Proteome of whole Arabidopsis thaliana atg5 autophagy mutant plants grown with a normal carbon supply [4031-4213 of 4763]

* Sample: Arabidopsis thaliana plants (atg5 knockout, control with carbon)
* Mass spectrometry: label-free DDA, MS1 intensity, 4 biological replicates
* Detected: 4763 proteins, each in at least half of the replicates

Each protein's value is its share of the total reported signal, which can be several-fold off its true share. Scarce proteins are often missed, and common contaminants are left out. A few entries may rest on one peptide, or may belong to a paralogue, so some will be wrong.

| Rank | Gene | Accession | Description | Amount (ppm) | Found in |
| --- | --- | --- | --- | --- | --- |
| 4031 | PPD3 | Q9S720 | PsbP domain-containing protein 3, chloroplastic | 1.7 | 4/4 |
| 4032 | At1g02360 | AT1G02360 | Glycoside hydrolase family 19 catalytic domain-containing protein | 1.7 | 4/4 |
| 4033 | CRK2 | Q9CAL3 | Cysteine-rich receptor-like protein kinase 2 | 1.7 | 3/4 |
| 4034 | GGH3 | Q9ZV85 | Probable gamma-glutamyl hydrolase 3 | 1.7 | 4/4 |
| 4035 | DAD1 | Q39080 | Dolichyl-diphosphooligosaccharide--protein glycosyltransferase subunit DAD1 | 1.7 | 4/4 |
| 4036 | At3g27570 | AT3G27570 | AT3g27570/MMJ24_12 | 1.7 | 4/4 |
| 4037 | AOC3 | Q9LS01 | Allene oxide cyclase 3, chloroplastic | 1.7 | 3/4 |
| 4038 | IQD32 | Q9FXI5 | Protein IQ-DOMAIN 32 | 1.7 | 4/4 |
| 4039 | PH1 | Q9ST43 | Pleckstrin homology domain-containing protein 1 | 1.6 | 4/4 |
| 4040 | PXN | O04200 | Peroxisomal nicotinamide adenine dinucleotide carrier | 1.6 | 4/4 |
| 4041 | At1g68680 | AT1G68680 | At1g68680 | 1.6 | 4/4 |
| 4042 | UGT89B1 | Q9C9B0 | Flavonol 3-O-glucosyltransferase UGT89B1 | 1.6 | 4/4 |
| 4043 | PYRR | Q9STY4 | Riboflavin biosynthesis protein PYRR, chloroplastic | 1.6 | 4/4 |
| 4044 | RBL15 | Q8LB17 | Rhomboid-like protein 15 | 1.6 | 4/4 |
| 4045 | psbL | P60129 | Photosystem II reaction center protein L | 1.6 | 4/4 |
| 4046 | IYO | Q8GYU3 | Transcriptional elongation regulator MINIYO | 1.6 | 4/4 |
| 4047 | UGT72D1 | Q9ZU72 | UDP-glycosyltransferase 72D1 | 1.6 | 4/4 |
| 4048 | KDSB | Q9C920 | 3-deoxy-manno-octulosonate cytidylyltransferase, mitochondrial | 1.6 | 4/4 |
| 4049 | At4g28300 | AT4G28300 | Formin-like protein (DUF1421) | 1.6 | 4/4 |
| 4050 | PUX11 | Q9ZW74 | Plant UBX domain-containing protein 11 | 1.6 | 4/4 |
| 4051 | PES | Q9LYK7 | Pescadillo homolog | 1.6 | 4/4 |
| 4052 | NRPB7 | P38421 | DNA-directed RNA polymerase II subunit 7 | 1.6 | 4/4 |
| 4053 | TOPP4 | P48484 | Serine/threonine-protein phosphatase PP1 isozyme 4 | 1.6 | 4/4 |
| 4054 | CEN | Q9ZNV5 | Protein CENTRORADIALIS-like | 1.6 | 4/4 |
| 4055 | At5g14790 | AT5G14790 | TOG domain-containing protein | 1.6 | 4/4 |
| 4056 | VPS54 | F4JT76 | Vacuolar protein sorting-associated protein 54, chloroplastic | 1.6 | 4/4 |
| 4057 | At5g40790 | AT5G40790 | DIG-like 2 | 1.6 | 4/4 |
| 4058 | At2g40730 | AT2G40730 | cytoplasmic tRNA export protein | 1.6 | 4/4 |
| 4059 | SF1 | Q9LU44 | Splicing factor-like protein 1 | 1.6 | 4/4 |
| 4060 | At1g30700 | Q9SA85 | Berberine bridge enzyme-like 8 | 1.6 | 4/4 |
| 4061 | PER51 | Q9SZE7 | Peroxidase 51 | 1.6 | 4/4 |
| 4062 | At2g33600 | AT2G33600 | CCR(Cinnamoyl coA:NADP oxidoreductase)-like 2 | 1.6 | 3/4 |
| 4063 | EIF4B1 | Q9LIN5 | Eukaryotic translation initiation factor 4B1 | 1.6 | 4/4 |
| 4064 | At5g20180 | AT5G20180 | Ribosomal protein | 1.6 | 4/4 |
| 4065 | At5g23890 | AT5G23890 | AT5G23890 protein | 1.6 | 4/4 |
| 4066 | At5g45920 | Q6NMR9 | GDSL esterase/lipase At5g45920 | 1.6 | 4/4 |
| 4067 | At3g11230 | Q9C777 | Protein yippee-like At3g11230 | 1.6 | 4/4 |
| 4068 | TEB | O22940 | Protein TEEBE | 1.6 | 4/4 |
| 4069 | CBSCBSPB1 | Q9FMV3 | CBS domain-containing protein CBSCBSPB1 | 1.6 | 4/4 |
| 4070 | At5g55125 | AT5G55125 | Ribosomal protein L31 | 1.6 | 4/4 |
| 4071 | At3g51980 | AT3G51980 | Nucleotide exchange factor Fes1 domain-containing protein | 1.6 | 4/4 |
| 4072 | At4g18230 | AT4G18230 | UDP-N-acetylglucosamine transferase subunit ALG14 | 1.6 | 3/4 |
| 4073 | At1g23460 | AT1G23460 | endo-polygalacturonase | 1.6 | 4/4 |
| 4074 | At1g73090 | AT1G73090 | Uncharacterized protein At1g73090 | 1.5 | 4/4 |
| 4075 | At4g12590 | AT4G12590 | ER membrane protein complex subunit 3 | 1.5 | 4/4 |
| 4076 | PAI2 | Q42527 | N-(5'-phosphoribosyl)anthranilate isomerase 2, chloroplastic | 1.5 | 4/4 |
| 4077 | DYW7 | Q9FXH1 | Pentatricopeptide repeat-containing protein At1g19720 | 1.5 | 4/4 |
| 4078 | CYP89A9 | Q9SRQ1 | Cytochrome P450 89A9 | 1.5 | 4/4 |
| 4079 | At2g38680 | AT2G38680 | 5'-nucleotidase | 1.5 | 4/4 |
| 4080 | At5g17840 | AT5G17840 | (thale cress) hypothetical protein | 1.5 | 4/4 |
| 4081 | At1g65230 | AT1G65230 | Transmembrane protein, putative (DUF2358) | 1.5 | 4/4 |
| 4082 | At1g02180 | AT1G02180 | Ferredoxin-like protein | 1.5 | 4/4 |
| 4083 | At2g26730 | O48788 | Probable inactive receptor kinase At2g26730 | 1.5 | 4/4 |
| 4084 | RANBPM | F4HYD7 | Ran-binding protein M homolog | 1.5 | 4/4 |
| 4085 | SRG1 | Q39224 | Protein SRG1 | 1.5 | 4/4 |
| 4086 | SDH2-2 | Q8LB02 | Succinate dehydrogenase [ubiquinone] iron-sulfur subunit 2, mitochondrial | 1.5 | 4/4 |
| 4087 | GRIP | Q8S2T0 | Protein GRIP | 1.5 | 4/4 |
| 4088 | AHP5 | Q8L9T7 | Histidine-containing phosphotransfer protein 5 | 1.5 | 4/4 |
| 4089 | At3g59630 | AT3G59630 | 2-(3-amino-3-carboxypropyl)histidine synthase subunit 2 | 1.5 | 4/4 |
| 4090 | SAG21 | Q93WF6 | Protein SENESCENCE-ASSOCIATED GENE 21, mitochondrial | 1.5 | 4/4 |
| 4091 | At1g08940 | O04035 | Phosphoglycerate mutase-like protein AT74H | 1.5 | 3/4 |
| 4092 | BGLU30 | Q9M1C9 | Beta-glucosidase 30 | 1.5 | 4/4 |
| 4093 | MGL | Q9SGU9 | Methionine gamma-lyase | 1.5 | 4/4 |
| 4094 | At3g13940 | AT3G13940 | DNA binding / DNA-directed RNA polymerase | 1.5 | 4/4 |
| 4095 | GSTL1 | Q6NLB0 | Glutathione S-transferase L1 | 1.5 | 4/4 |
| 4096 | TET3 | Q9M1E7 | Tetraspanin-3 | 1.5 | 4/4 |
| 4097 | At1g21770 | AT1G21770 | Acyl-CoA N-acyltransferases (NAT) superfamily protein | 1.5 | 4/4 |
| 4098 | At4g25580 | AT4G25580 | CAP160 protein | 1.5 | 4/4 |
| 4099 | IOS1 | Q9C8I6 | LRR receptor-like serine/threonine-protein kinase IOS1 | 1.5 | 4/4 |
| 4100 | At1g16520 | AT1G16520 | NAI2-interacting protein 2 | 1.5 | 4/4 |
| 4101 | At5g16120 | AT5G16120 | Serine aminopeptidase S33 domain-containing protein | 1.5 | 4/4 |
| 4102 | AT1G60850.1 | AT1G60850.1 |  | 1.5 | 4/4 |
| 4103 | FAAH | Q7XJJ7 | Fatty acid amide hydrolase | 1.5 | 4/4 |
| 4104 | At3g25470 | AT3G25470 | RNA-binding S4 domain-containing protein | 1.5 | 4/4 |
| 4105 | AT5G55210.1 | AT5G55210.1 | Hygromycin-Sensitive 1 | 1.5 | 3/4 |
| 4106 | At1g55980 | AT1G55980 | FAD/NAD(P)-binding oxidoreductase family protein | 1.5 | 4/4 |
| 4107 | FD2 | P16972 | Ferredoxin-2, chloroplastic | 1.5 | 4/4 |
| 4108 | FTSHI4 | F4KF14 | Probable inactive ATP-dependent zinc metalloprotease FTSHI 4, chloroplastic | 1.5 | 4/4 |
| 4109 | At5g43520 | AT5G43520 | Cysteine/Histidine-rich C1 domain family protein | 1.5 | 3/4 |
| 4110 | NOP2C | Q84MA1 | rRNA (cytosine-C(5))-methyltransferase NOP2C | 1.4 | 4/4 |
| 4111 | DRT101 | P57750 | Phosphoacetylglucosamine mutase | 1.4 | 4/4 |
| 4112 | At4g16180 | AT4G16180 | Uncharacterized protein | 1.4 | 4/4 |
| 4113 | RAD52-1 | Q9FVV7 | DNA repair RAD52-like protein 1, mitochondrial | 1.4 | 4/4 |
| 4114 | ENGASE1 | F4JZC2 | Cytosolic endo-beta-N-acetylglucosaminidase 1 | 1.4 | 4/4 |
| 4115 | SOT8 | Q9FX56 | Cytosolic sulfotransferase 8 | 1.4 | 4/4 |
| 4116 | At2g28450 | Q8L7S3 | Zinc finger CCCH domain-containing protein 24 | 1.4 | 4/4 |
| 4117 | APUM24 | Q9LRZ3 | Pumilio homolog 24 | 1.4 | 4/4 |
| 4118 | SPD1 | F4J3R7 | Protein SEEDLING PLASTID DEVELOPMENT 1 | 1.4 | 4/4 |
| 4119 | At4g38930 | AT4G38930 | Ubiquitin fusion degradation UFD1 family protein | 1.4 | 4/4 |
| 4120 | PIRL2 | Q9LRV8 | Plant intracellular Ras-group-related LRR protein 2 | 1.4 | 4/4 |
| 4121 | UKL1 | Q9FKS0 | Uridine/cytidine kinase UKL1, chloroplastic | 1.4 | 4/4 |
| 4122 | CLSC5 | Q8RWB7 | Probable methyltransferase At1g29790 | 1.4 | 4/4 |
| 4123 | At4g03020 | AT4G03020 | Transducin family protein | 1.4 | 4/4 |
| 4124 | FPGS2 | F4J2K2 | Folylpolyglutamate synthase | 1.4 | 4/4 |
| 4125 | SWEET11 | Q9SMM5 | Bidirectional sugar transporter SWEET11 | 1.4 | 4/4 |
| 4126 | ATG18A | Q93VB2 | Autophagy-related protein 18a | 1.4 | 4/4 |
| 4127 | FOLB1 | Q9SF23 | Dihydroneopterin aldolase 1 | 1.4 | 2/4 |
| 4128 | At3g17900 | AT3G17900 | TRAPP-interacting plant protein | 1.4 | 4/4 |
| 4129 | RPA1A | Q9SKI4 | Replication protein A 70 kDa DNA-binding subunit A | 1.4 | 4/4 |
| 4130 | CCaP3 | Q9LX34 | Cytosolic calcium-binding protein 3 | 1.4 | 4/4 |
| 4131 | UBP1B | Q9LQI9 | Oligouridylate-binding protein 1B | 1.4 | 4/4 |
| 4132 | CERK1 | A8R7E6 | Chitin elicitor receptor kinase 1 | 1.4 | 4/4 |
| 4133 | NOP5-2 | Q9MAB3 | Probable nucleolar protein 5-2 | 1.4 | 4/4 |
| 4134 | KAT1 | Q8LF48 | 3-ketoacyl-CoA thiolase 1, peroxisomal | 1.4 | 3/4 |
| 4135 | KPHMT2 | Q9M315 | 3-methyl-2-oxobutanoate hydroxymethyltransferase 2, mitochondrial | 1.4 | 3/4 |
| 4136 | PER56 | Q9LXG3 | Peroxidase 56 | 1.3 | 4/4 |
| 4137 | RNS2 | P42814 | Ribonuclease 2 | 1.3 | 4/4 |
| 4138 | At2g24420 | AT2G24420 | AT2G24420 protein | 1.3 | 4/4 |
| 4139 | At1g28660 | Q9FPE4 | GDSL esterase/lipase At1g28660 | 1.3 | 4/4 |
| 4140 | CTPA1 | F4KHG6 | Carboxyl-terminal-processing peptidase 1, chloroplastic | 1.3 | 4/4 |
| 4141 | SYP121 | Q9ZSD4 | Syntaxin-121 | 1.3 | 4/4 |
| 4142 | AT5G52210.1 | AT5G52210.1 | GTP-binding protein 1 | 1.3 | 4/4 |
| 4143 | FLA16 | Q8RWC5 | Fasciclin-like arabinogalactan protein 16 | 1.3 | 4/4 |
| 4144 | PEX11E | Q84JW1 | Peroxisomal membrane protein 11E | 1.3 | 4/4 |
| 4145 | ACA1 | Q37145 | Calcium-transporting ATPase 1 | 1.3 | 3/4 |
| 4146 | At5g13260 | AT5G13260 | Coiled-coil domain-containing protein SCD2 | 1.3 | 4/4 |
| 4147 | MTN2 | Q7XA67 | 5'-methylthioadenosine/S-adenosylhomocysteine nucleosidase | 1.3 | 4/4 |
| 4148 | At1g45150 | AT1G45150 | Alpha-1,6-mannosyl-glycoprotein 2-beta-N-acetylglucosaminyltransferase | 1.3 | 4/4 |
| 4149 | At1g12830 | AT1G12830 | F13K23.8 protein | 1.3 | 4/4 |
| 4150 | At2g13440 | AT2G13440 | Glucose-inhibited division family A protein | 1.3 | 4/4 |
| 4151 | At5g14390 | AT5G14390 | Serine aminopeptidase S33 domain-containing protein | 1.3 | 4/4 |
| 4152 | At5g56900 | Q84WU9 | Zinc finger CCCH domain-containing protein 64 | 1.3 | 4/4 |
| 4153 | KOC1 | Q8RWX4 | Protein KINASE OF THE OUTER CHLOROPLAST MEMBRANE 1 | 1.3 | 4/4 |
| 4154 | AT2G40316.1 | AT2G40316.1 |  | 1.3 | 4/4 |
| 4155 | At5g37400 | AT5G37400 | Uncharacterized protein At5g37400 | 1.3 | 4/4 |
| 4156 | CYP97C1 | Q6TBX7 | Carotene epsilon-monooxygenase, chloroplastic | 1.3 | 4/4 |
| 4157 | At1g16810 | AT1G16810 | (thale cress) hypothetical protein | 1.3 | 4/4 |
| 4158 | ABCF4 | Q9M1H3 | ABC transporter F family member 4 | 1.3 | 4/4 |
| 4159 | NHL3 | Q9FNH6 | NDR1/HIN1-like protein 3 | 1.3 | 4/4 |
| 4160 | AT5G06260.1 | AT5G06260.1 | oxidation resistance 3 | 1.3 | 4/4 |
| 4161 | At1g76760 | Q6NPF9 | Thioredoxin Y1, chloroplastic | 1.3 | 4/4 |
| 4162 | At2g31240 | AT2G31240 | Putative kinesin light chain | 1.3 | 4/4 |
| 4163 | AT4G21445.1 | AT4G21445.1 | CHLORORESPIRATORY REDUCTION 9 | 1.2 | 4/4 |
| 4164 | KAI2 | Q9SZU7 | Probable esterase KAI2 | 1.2 | 4/4 |
| 4165 | SAE1A | Q8VY78 | SUMO-activating enzyme subunit 1A | 1.2 | 4/4 |
| 4166 | At4g07820 | AT4G07820 | (thale cress) hypothetical protein | 1.2 | 4/4 |
| 4167 | AT2G04280.1 | AT2G04280.1 | At2g04280 | 1.2 | 4/4 |
| 4168 | CSLE1 | Q8VZK9 | Cellulose synthase-like protein E1 | 1.2 | 4/4 |
| 4169 | COG6 | Q6NMI3 | Conserved oligomeric Golgi complex subunit 6 | 1.2 | 4/4 |
| 4170 | CAMTA3 | Q8GSA7 | Calmodulin-binding transcription activator 3 | 1.2 | 4/4 |
| 4171 | PME5 | Q5MFV8 | Pectinesterase 5 | 1.2 | 4/4 |
| 4172 | At4g01700 | AT4G01700 | Glycoside hydrolase family 19 catalytic domain-containing protein | 1.2 | 4/4 |
| 4173 | At3g60340 | AT3G60340 | Palmitoyl-protein thioesterase 1 | 1.2 | 4/4 |
| 4174 | AT2G45730.1 | AT2G45730.1 | tRNA methyltransferase 6 | 1.2 | 2/4 |
| 4175 | HOL2 | O80562 | Probable thiol methyltransferase 1 | 1.2 | 4/4 |
| 4176 | UPL6 | Q8RWB8 | E3 ubiquitin-protein ligase UPL6 | 1.2 | 4/4 |
| 4177 | VPS52 | Q94KD3 | Vacuolar protein sorting-associated protein 52 A | 1.2 | 4/4 |
| 4178 | UGT73C6 | Q9ZQ95 | UDP-glycosyltransferase 73C6 | 1.2 | 3/4 |
| 4179 | At4g15520 | AT4G15520 | tRNA/rRNA methyltransferase SpoU type domain-containing protein | 1.2 | 4/4 |
| 4180 | At5g15980 | Q8LPF1 | Small ribosomal subunit protein mS81 (rPPR8) | 1.2 | 4/4 |
| 4181 | At1g72175 | AT1G72175 | E3 ubiquitin-protein ligase RNF170-like protein (DUF 1232) | 1.2 | 3/4 |
| 4182 | At1g52740 | Q9C944 | Probable histone H2A variant 3 | 1.2 | 4/4 |
| 4183 | DPA | Q9FNY3 | Transcription factor-like protein DPA | 1.2 | 4/4 |
| 4184 | At3g27610 | AT3G27610 | Nucleotidylyl transferase superfamily protein | 1.2 | 4/4 |
| 4185 | EXO | Q9ZPE7 | Protein EXORDIUM | 1.2 | 4/4 |
| 4186 | At2g45060 | AT2G45060 | Alanine-tRNA ligase | 1.2 | 4/4 |
| 4187 | At4g33110 | AT4G33110 | S-adenosyl-L-methionine-dependent methyltransferases superfamily protein | 1.2 | 4/4 |
| 4188 | At3g52470 | AT3G52470 | (thale cress) hypothetical protein | 1.2 | 4/4 |
| 4189 | At1g61900 | Q8GUI4 | Uncharacterized GPI-anchored protein At1g61900 | 1.2 | 4/4 |
| 4190 | LCY1 | Q38933 | Lycopene beta cyclase, chloroplastic | 1.2 | 4/4 |
| 4191 | BCAT2 | Q9M439 | Branched-chain-amino-acid aminotransferase 2, chloroplastic | 1.2 | 4/4 |
| 4192 | AOC1 | Q9LS03 | Allene oxide cyclase 1, chloroplastic | 1.2 | 4/4 |
| 4193 | RAF24 | O64768 | RAF-like serine/threonine-protein kinase 24 | 1.2 | 4/4 |
| 4194 | PEX11A | Q9FZF1 | Peroxisomal membrane protein 11A | 1.1 | 4/4 |
| 4195 | TMK4 | Q9LK43 | Receptor-like kinase TMK4 | 1.1 | 4/4 |
| 4196 | NIH | F4IDQ6 | DExH-box ATP-dependent RNA helicase DExH2 | 1.1 | 4/4 |
| 4197 | ARR9 | O80366 | Two-component response regulator ARR9 | 1.1 | 4/4 |
| 4198 | ABCI20 | Q9LZ98 | ABC transporter I family member 20 | 1.1 | 4/4 |
| 4199 | MVD2 | F4JCU3 | Diphosphomevalonate decarboxylase MVD2, peroxisomal | 1.1 | 3/4 |
| 4200 | QWRF3 | Q8S8I1 | QWRF motif-containing protein 3 | 1.1 | 4/4 |
| 4201 | FKBP53 | Q93ZG9 | Peptidyl-prolyl cis-trans isomerase FKBP53 | 1.1 | 4/4 |
| 4202 | At3g17500 | Q9LUP7 | Putative F-box protein At3g17500 | 1.1 | 4/4 |
| 4203 | PERK1 | Q9LV48 | Proline-rich receptor-like protein kinase PERK1 | 1.1 | 4/4 |
| 4204 | NAS4 | Q9C7X5 | Probable nicotianamine synthase 4 | 1.1 | 3/4 |
| 4205 | At5g18940 | AT5G18940 | At5g18940 | 1.1 | 4/4 |
| 4206 | PPA5 | O82597 | Soluble inorganic pyrophosphatase 5 | 1.1 | 4/4 |
| 4207 | At3g12180 | Q9C7D7 | Protein cornichon homolog 1 | 1.1 | 4/4 |
| 4208 | PDR2 | Q9LT02 | Probable manganese-transporting ATPase PDR2 | 1.1 | 4/4 |
| 4209 | ACL5 | Q9S7X6 | Thermospermine synthase ACAULIS5 | 1.1 | 4/4 |
| 4210 | At1g20370 | AT1G20370 | F14O10.3 protein | 1.1 | 4/4 |
| 4211 | At3g55020 | AT3G55020 | Ypt/Rab-GAP domain of gyp1p superfamily protein | 1.1 | 4/4 |
| 4212 | At4g13730 | AT4G13730 | Ypt/Rab-GAP domain of gyp1p superfamily protein | 1.1 | 4/4 |
| 4213 | SRK2I | Q39193 | Serine/threonine-protein kinase SRK2I | 1.1 | 4/4 |